== Plasmodium falciparum PF3D7_1117800 DNA mismatch repair protein MLH ==

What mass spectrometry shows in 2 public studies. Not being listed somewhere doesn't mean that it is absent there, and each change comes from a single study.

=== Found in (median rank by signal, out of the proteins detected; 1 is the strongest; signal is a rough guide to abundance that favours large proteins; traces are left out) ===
gametocytes [no. 2300 of 4300 (1 study)]
asexual blood stage (Plasmodium falciparum with Homo sapiens) [no. 2900 of 5900 (1 study)]

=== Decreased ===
Plasmodium falciparum parasites in cultured human red blood cells, whole cell lysate; GID2 knockout vs wild type: 2.3x (n=5)
Plasmodium falciparum IGP2 gametocytes in cultured human red blood cells; DPL deletion vs wild type, day 6: 1.6x (n=4)
Plasmodium falciparum IGP2 gametocytes in cultured human red blood cells; DPL deletion vs wild type, day 9: 2.1x (n=4)
Plasmodium falciparum IGP2 gametocytes in cultured human red blood cells; DPL deletion vs wild type, day 12: 3.9x (n=4)